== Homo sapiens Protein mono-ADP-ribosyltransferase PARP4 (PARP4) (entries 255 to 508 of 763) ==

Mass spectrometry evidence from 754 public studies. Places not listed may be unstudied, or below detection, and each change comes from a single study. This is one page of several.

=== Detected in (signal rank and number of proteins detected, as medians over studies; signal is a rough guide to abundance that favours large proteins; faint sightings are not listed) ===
- KMS-34 cells	no. 1800 of 4700 (1 study)
- CD4+ CAR-T cells	no. 1900 of 5100 (1 study)
- SU.86.86 cells	no. 2400 of 7900 (1 study)
- neutrophils	no. 1500 of 3100 (4 studies, 500 to 2200)
- keratinocytes	no. 1700 of 4100 (4 studies, 1700 to 2300)
- H4 cells	no. 1900 of 5100 (1 study)
- monocyte-derived dendritic cells	no. 1300 of 2100 (1 study)
- monocyte-derived mature dendritic cells (Homo sapiens with Human alphaherpesvirus 1)	no. 1700 of 3900 (1 study)
- MIA PaCa-2 cells	no. 2200 of 6500 (6 studies, 1200 to 3800)
- K029A cells	no. 2200 of 6600 (1 study)
- iPSC-derived cardiac cells	no. 2300 of 6800 (1 study)
- colon cancer cells	no. 2200 of 6100 (1 study)
- CFPAC-1 cells	no. 1300 of 2300 (1 study)
- umbilical vein endothelial cells	no. 2100 of 5900 (3 studies, 1800 to 3000)
- THP-1 macrophages	no. 2000 of 5100 (4 studies, 740 to 3200)
- urothelial tumor cells	no. 1700 of 3700 (1 study)
- memory T cells	no. 2100 of 5500 (1 study)
- Caki-1 cells	no. 1600 of 3400 (1 study)
- lung adenocarcinoma cells	no. 2400 of 7100 (2 studies, 1900 to 2900)
- limbal epithelial stem cells	no. 1800 of 4100 (1 study)
- HPNE cells	no. 2000 of 4900 (1 study)
- naive T cells	no. 2100 of 5400 (1 study)
- activated CD4+ T cells	no. 1700 of 3400 (1 study)
- MelJuSo cells	no. 2400 of 6700 (1 study)
- A549-ACE2 cells (Homo sapiens with Severe acute respiratory syndrome-related coronavirus)	no. 2200 of 5700 (1 study)
- LP-1 cells	no. 2600 of 8100 (1 study)
- T2 cells	no. 2000 of 4700 (1 study)
- EA.hy926 cells	no. 2600 of 7900 (2 studies, 2300 to 3000)
- HBEC3-KT cells	no. 2000 of 4600 (1 study)
- adipocytes	no. 1600 of 3000 (1 study)
- adrenal gland	no. 2400 of 6300 (3 studies, 1300 to 3700)
- glioblastoma cells	no. 2500 of 7200 (3 studies, 2200 to 3900)
- induced regulatory T cells	no. 1800 of 3500 (1 study)
- OV81.2 cells	no. 2500 of 7200 (1 study)
- colorectal adenoma	no. 2100 of 5200 (2 studies, 1700 to 2600)
- fibroblasts	no. 2500 of 6800 (5 studies, 360 to 3600)
- LX-2 cells	no. 2600 of 7300 (2 studies, 1800 to 3400)
- BT40 cells	no. 2100 of 4600 (1 study)
- LS174T cells	no. 2100 of 4700 (2 studies, 1900 to 2300)
- Panc-1 cells	no. 2500 of 6600 (5 studies, 1100 to 2700)
- Hep3B2.1-7 cells	no. 2500 of 6600 (1 study)
- bone marrow mesenchymal progenitor cells	no. 1800 of 3500 (1 study)
- MCF7 and T47D cells	no. 2700 of 7400 (1 study)
- H1792 cells	no. 1700 of 2900 (1 study)
- KM12C cells	no. 2500 of 6800 (1 study)
- AML cells	no. 2400 of 6000 (3 studies, 1700 to 3500)
- BT12 cells	no. 1500 of 2400 (1 study)
- OE33 cells	no. 2100 of 4600 (2 studies, 1900 to 2300)
- breast tumor	no. 2100 of 4600 (3 studies, 980 to 3000)
- KBM-7 cells	no. 2700 of 7500 (1 study)
- head and neck squamous cell carcinoma tumor	no. 3000 of 9200 (1 study)
- gingival crevicular fluid (Homo sapiens with microbial community)	no. 1600 of 2500 (1 study)
- meningioma	no. 1500 of 2100 (1 study)
- U2OS cells	no. 2600 of 6700 (12 studies, middle half 2100 to 3000)
- LNCaP AI cells	no. 2600 of 6700 (1 study)
- CD34+ hematopoietic stem/progenitor cells	no. 2600 of 7000 (1 study)
- BxPC-3 cells	no. 1800 of 3400 (2 studies, 1800 to 1900)
- SK-BR-3 cells	no. 2400 of 5600 (1 study)
- Ewing sarcoma cells	no. 2700 of 7300 (1 study)
- craniopharyngioma	no. 1900 of 3600 (1 study)
- cervical squamous cell carcinoma cells	no. 2600 of 6300 (1 study)
- DU145 cells	no. 2500 of 6200 (2 studies, 2000 to 3100)
- A375 cells	no. 2500 of 6100 (9 studies, middle half 1900 to 2900)
- jejunal enterocytes	no. 2600 of 6200 (1 study)
- JHOC-5 cells	no. 2700 of 6900 (2 studies, 2300 to 3200)
- UMRC-2 cells	no. 1600 of 2400 (1 study)
- iPSC-derived macrophages	no. 2400 of 5300 (3 studies, 1800 to 4500)
- peripheral blood mononuclear cells	no. 2600 of 6100 (4 studies, 2100 to 3400)
- HFF-1 cells (Homo sapiens with Monkeypox virus)	no. 1800 of 3000 (1 study)
- NCI-H838 cells	no. 1900 of 3100 (1 study)
- granulosa cells	no. 2300 of 4600 (3 studies, 1500 to 2600)
- bronchoalveolar lavage fluid	no. 2300 of 4600 (1 study)
- U251 cells	no. 2500 of 5400 (3 studies, 1700 to 5400)
- monocytes	no. 2000 of 3400 (2 studies, 1800 to 2100)
- T cells	no. 2000 of 3700 (3 studies, 1700 to 2200)
- AML blasts	no. 2600 of 5800 (2 studies, 2000 to 3100)
- KM12 cells	no. 2500 of 5500 (2 studies, 2400 to 2600)
- cancer cell lines	no. 2800 of 6900 (2 studies, 1000 to 4600)
- T47D cells	no. 2500 of 5600 (3 studies, 2100 to 2800)
- HUVEC-CS cells	no. 2600 of 5900 (1 study)
- QH cells	no. 2000 of 3500 (1 study)
- Calu-3 cells	no. 2900 of 7400 (2 studies, 1900 to 4000)
- jejunal mucosa	no. 2700 of 6400 (1 study)
- skin organoid epidermis	no. 2900 of 7100 (1 study)
- CD8+ CAR-T cells	no. 2800 of 6400 (1 study)
- intermediate monocytes	no. 2200 of 4100 (1 study)
- nasal mucosa	no. 2200 of 4000 (1 study)
- circulating osteoprogenitor cells	no. 1900 of 2900 (1 study)
- Ramos cells	no. 2900 of 6800 (1 study)
- liver	no. 2600 of 5800 (8 studies, middle half 2200 to 3000)
- AGS cells	no. 2500 of 5300 (3 studies, 1400 to 3200)
- myoblasts	no. 1800 of 2700 (2 studies, 1400 to 2300)
- epidermis of skin equivalent	no. 2100 of 3700 (1 study)
- articular chondrocytes	no. 3000 of 7200 (1 study)
- UM-UC-3 cells	no. 2300 of 4100 (2 studies, 1500 to 3100)
- cytotrophoblast progenitor cells	no. 1900 of 2900 (1 study)
- trophoblast stem cells	no. 2600 of 5200 (2 studies, 1400 to 3800)
- thoracic aorta	no. 3000 of 6800 (1 study)
- OECM-1 cells	no. 3000 of 6700 (1 study)
- SNU-387 cells	no. 2900 of 6300 (2 studies, 2500 to 3300)
- DAOY cells	no. 2800 of 5900 (2 studies, 1900 to 3700)
- aortic valve	no. 2300 of 3800 (1 study)
- thyroid gland	no. 2400 of 4100 (2 studies, 1700 to 3000)
- conventional CD4+ T cells	no. 2000 of 3000 (1 study)
- regulatory T cells	no. 2100 of 3100 (1 study)
- CD3+ T cells	no. 2100 of 3100 (1 study)
- SK-MEL-2 cells	no. 3400 of 8000 (1 study)
- SK-HEP-1 cells	no. 2300 of 3600 (1 study)
- OPM-2 cells	no. 3400 of 8100 (1 study)
- hepatocyte spheroids	no. 2200 of 3200 (1 study)
- ERα-CALUX cells	no. 2600 of 4700 (1 study)
- choroid plexus organoids	no. 3000 of 6300 (1 study)
- SaOS-2 cells	no. 3200 of 7000 (1 study)
- urinary bladder	no. 2600 of 4600 (1 study)
- pancreatic cancer cells	no. 3200 of 7000 (2 studies, 3200 to 3300)
- pancreatic islets	no. 3000 of 5800 (2 studies, 1400 to 4600)
- CD4+ T cells	no. 3500 of 7700 (2 studies, 1700 to 5300)
- NCI-H292 cells	no. 3100 of 6000 (1 study)
- mammary epithelial and breast cancer cell lines	no. 2600 of 4300 (1 study)
- MM.1S cells	no. 3200 of 6400 (6 studies, 830 to 4300)
- bladder cancer cell lines	no. 2800 of 4900 (1 study)
- MCF7 cells	no. 3500 of 7700 (10 studies, middle half 3200 to 4300)
- VL-17A cells	no. 3100 of 6100 (1 study)
- temporal artery	no. 2600 of 4200 (1 study)
- myotubes	no. 2400 of 3700 (2 studies, 1600 to 3300)
- LPS141 cells	no. 3300 of 6600 (1 study)
- IGROV1 cells	no. 2900 of 5200 (1 study)
- MOLM-13 cells	no. 3600 of 7600 (2 studies, 3100 to 4000)
- midbrain organoids	no. 3200 of 6300 (1 study)
- SW480 cells	no. 3400 of 6700 (6 studies, 990 to 3900)
- microglia	no. 3500 of 7200 (1 study)
- NCI-H2030 cells	no. 3100 of 5600 (2 studies, 2500 to 3600)
- skin	no. 2900 of 5000 (2 studies, 2200 to 3600)
- BT-474 cells	no. 3200 of 5800 (4 studies, 1800 to 5100)
- SH-SY5Y cells	no. 4000 of 9400 (3 studies, 2500 to 4400)
- embryonic stem cells	no. 4000 of 9000 (1 study)
- bone marrow plasma cells	no. 3000 of 4900 (2 studies, 2600 to 3400)
- iPSC-derived myoblasts	no. 3200 of 5700 (1 study)
- carotid atherosclerotic plaque	no. 2800 of 4400 (1 study)
- ML-2 cells	no. 3300 of 5800 (1 study)
- MFM223 and MDA-MB-231 cells	no. 3600 of 6900 (1 study)
- KM12SM cells	no. 3500 of 6700 (1 study)
- exocrine pancreas	no. 3300 of 5800 (2 studies, 3200 to 3300)
- A375R cells	no. 3300 of 5600 (1 study)
- KYSE-270 cells	no. 4000 of 8300 (1 study)
- IMR-90 cells	no. 3800 of 7500 (1 study)
- pancreatic neuroendocrine neoplasm	no. 3700 of 7000 (1 study)
- THP-1 cells	no. 3500 of 6200 (3 studies, 2800 to 3800)
- Jurkat cells	no. 4000 of 8100 (4 studies, 3300 to 4900)
- A431 cells	no. 4000 of 8000 (2 studies, 2500 to 5600)
- HepG2 cells	no. 3900 of 7400 (14 studies, middle half 2900 to 4400)
- induced neurons	no. 3900 of 7600 (3 studies, 1700 to 6300)
- Caco-2 cells (Homo sapiens with Severe acute respiratory syndrome coronavirus 2)	no. 3600 of 6300 (2 studies, 2700 to 4500)
- HAP1 cells	no. 4000 of 7600 (5 studies, 3000 to 5200)
- breast	no. 3900 of 7300 (1 study)
- Burkitt lymphoma tumor	no. 3200 of 4900 (1 study)
- RPMI 8226 cells	no. 3200 of 4900 (1 study)
- PC-3 cells	no. 4000 of 7600 (3 studies, 3000 to 5000)
- A1847 cells	no. 3100 of 4400 (1 study)
- lentoid bodies	no. 4400 of 8700 (1 study)
- KURAMOCHI cells	no. 3300 of 5100 (1 study)
- TT cells	no. 4200 of 8100 (1 study)
- trophectoderm-like cells	no. 4400 of 8600 (1 study)
- MEL202 R625G-DEG cells	no. 4200 of 7900 (1 study)
- SD-1 cells	no. 3600 of 5700 (1 study)
- left atrium	no. 3400 of 5300 (1 study)
- K562 cells	no. 4200 of 7800 (2 studies, 3300 to 5100)
- brain	no. 3500 of 5500 (2 studies, 2900 to 4200)
- SW620 cells	no. 3900 of 6800 (1 study)
- Huh7 cells	no. 4100 of 7400 (3 studies, 2800 to 5000)
- iPSC-derived retinal pigment epithelium	no. 4200 of 7600 (1 study)
- OVSAHO cells	no. 3400 of 5000 (1 study)
- OV231 cells	no. 4100 of 7200 (1 study)
- prefrontal cortex	no. 4500 of 8500 (1 study)
- CaOV3 cells	no. 3500 of 5000 (1 study)
- primary hepatocytes	no. 3600 of 5400 (2 studies, 3200 to 4000)
- N/TERT-1 keratinocytes	no. 4100 of 6900 (1 study)
- GSC456 glioblastoma stem cells	no. 4200 of 7000 (1 study)
- 22Rv1 cells	no. 4300 of 7300 (1 study)
- HEK293 cells	no. 4500 of 8200 (6 studies, 2900 to 5700)
- peripheral blood AML blasts	no. 3700 of 5500 (1 study)
- anterior lens capsule	no. 3700 of 5500 (1 study)
- prostate cancer cells	no. 4700 of 8400 (2 studies, 3200 to 6300)
- peripheral blood leukemia cells	no. 3900 of 5600 (2 studies, 3800 to 3900)
- T-REx-293 cells	no. 4400 of 7100 (2 studies, 3500 to 5300)
- Caco-2 cells	no. 4500 of 7400 (1 study)
- OCI-AML5 cells	no. 4100 of 5900 (1 study)
- MV4-11 cells	no. 4600 of 7400 (3 studies, 3300 to 5100)
- induced pluripotent stem cells	no. 4700 of 7700 (6 studies, 4300 to 6500)
- NB1 cells	no. 5000 of 8300 (2 studies, 4200 to 5700)
- leukemic stem/progenitor cells	no. 4800 of 7800 (1 study)
- iPSC-derived cardiomyocytes	no. 4500 of 6500 (1 study)
- EBC-1 cells	no. 4700 of 7100 (1 study)
- MD55A3 cells	no. 4900 of 7700 (1 study)
- HMC3 cells	no. 5100 of 8100 (2 studies, 4900 to 5300)
- HMy2.C1R cells	no. 5000 of 7700 (1 study)
- HEK293T cells	no. 5400 of 8600 (3 studies, 4100 to 5600)
- embryoid bodies	no. 4900 of 7200 (1 study)
- Flp-In 293 cells	no. 5100 of 7700 (1 study)
- prostate cancer organoids	no. 4900 of 7100 (1 study)
- U937 cells	no. 5000 of 7300 (1 study)
- mobilized peripheral blood CD34+ cells	no. 5600 of 8300 (1 study)
- LNCaP cells	no. 5800 of 8800 (1 study)
- NCI-H660 cells	no. 6000 of 9500 (1 study)
- SEM cells	no. 5700 of 8100 (1 study)

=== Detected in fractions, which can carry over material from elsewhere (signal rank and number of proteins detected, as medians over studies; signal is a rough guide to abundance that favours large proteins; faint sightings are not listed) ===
- J82 cells, extracellular matrix	no. 14 of 430 (1 study)
- adipocytes, extracellular vesicles	no. 49 of 920 (1 study)
- melanoma cells, 80S monosomes	no. 34 of 250 (1 study)
- T24 cells, extracellular matrix	no. 98 of 880 (1 study)
- MIHA cells, extracellular vesicles	no. 140 of 1800 (1 study)
- MHCC97L cells, extracellular vesicles	no. 140 of 1500 (1 study)
- melanoma cells, 60S ribosomal subunits	no. 55 of 200 (1 study)
- fibroblasts, organelles (Homo sapiens with Murine respirovirus)	no. 350 of 6700 (1 study)
- fibroblasts, organelles	no. 360 of 6700 (1 study)
- MHCCLM3 cells, extracellular vesicles	no. 180 of 1500 (1 study)
- AGS cells, extracellular vesicles	no. 180 of 1400 (1 study)
- AGS cells, extracellular vesicles (Homo sapiens with Helicobacter pylori)	no. 210 of 1600 (1 study)
- metastatic melanoma tissue, extracellular vesicles	no. 420 of 6000 (1 study)
- primary NK cells, extracellular vesicles	no. 230 of 1700 (1 study)
- fibroblasts, cytosol	no. 450 of 6100 (1 study)
- angular gyrus, sarkosyl-insoluble fraction	no. 510 of 7500 (1 study)
- mammary epithelial cells, ribosomes	no. 180 of 880 (1 study)
- fibroblasts, cytosol (Homo sapiens with Murine respirovirus)	no. 490 of 5900 (1 study)
- engineered vascular tissue, ECM-enriched extract (guanidine)	no. 590 of 7800 (1 study)
- brain, sarkosyl-insoluble fraction	no. 390 of 2500 (1 study)
- white matter, extracellular vesicles	no. 490 of 3500 (1 study)
- BJ fibroblasts, protein aggregates	no. 350 of 1500 (1 study)
- trophectoderm stem cells, nanovesicles	no. 420 of 2100 (1 study)
- trophectoderm stem cells, extracellular vesicles	no. 460 of 2300 (1 study)
- H1299 cells, nuclear inclusions	no. 680 of 3300 (1 study)
- HBEC34-KT cells, culture medium	no. 840 of 5000 (1 study)
- MRC-5 cells, membranes	no. 650 of 2800 (1 study)
- A549 cells, late endosomes (Homo sapiens with Influenza A virus)	no. 1100 of 7200 (1 study)
- appendix, lysosome-enriched fraction	no. 620 of 2100 (1 study)
- engineered vascular tissue, soluble extract	no. 1300 of 8100 (1 study)
- iPSC-derived cardiac fibroblast matrix, decellularized extracellular matrix	no. 1300 of 5700 (1 study)
- colorectal cancer cell lines, culture medium	no. 1100 of 4100 (1 study)
- IMR-90 cells, insoluble fraction	no. 1500 of 7300 (1 study)
- cancer-associated fibroblasts, culture medium	no. 1200 of 4100 (1 study)
- HCT116 cells, nucleus	no. 1400 of 4700 (1 study)
- LS1034 cells, culture medium	no. 1500 of 5700 (1 study)
- A549 cells, early endosomes (Homo sapiens with Influenza A virus)	no. 1900 of 7400 (1 study)
- fibroblasts, nucleus	no. 1800 of 6600 (1 study)
- fibroblasts, nucleus (Homo sapiens with Murine respirovirus)	no. 1900 of 6600 (1 study)

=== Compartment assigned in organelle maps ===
- cytoplasm	MRC-5 cells, fibroblasts
- dense cytosol	MRC-5 cells, fibroblasts

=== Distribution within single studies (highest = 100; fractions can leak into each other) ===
- kidney cancer cell lines 100, thyroid cancer cells 65, central nervous system cancer cell lines 53, large intestine cancer cell lines 53, down to endometrium cancer cell lines 15
- HCC70 cells 100, BT-549 cells 95, HCC1954 cells 87, HCC1937 cells 57, down to SK-BR-3 cells 27
- HCC1143 cells 100, HCC38 cells 84, BT-20 cells 82, SUM149PT cells 76, down to HCC1419 cells 27
- MDA-MB-231 cells 100, BT-549 cells 89, MDA-MB-468 cells 53, HCC1937 cells 48, down to HCC2157 cells 24
- liver sinusoidal endothelial cells 100, hepatic stellate cells 67, Kupffer cells 52, hepatocytes 3
- foreskin fibroblasts 100, induced pluripotent stem cells 18, embryoid bodies 14
- HT-29 cells 100, RKO cells 36, induced pluripotent stem cells 21
- foreskin fibroblasts 100, embryonic stem cells 27, embryoid bodies 25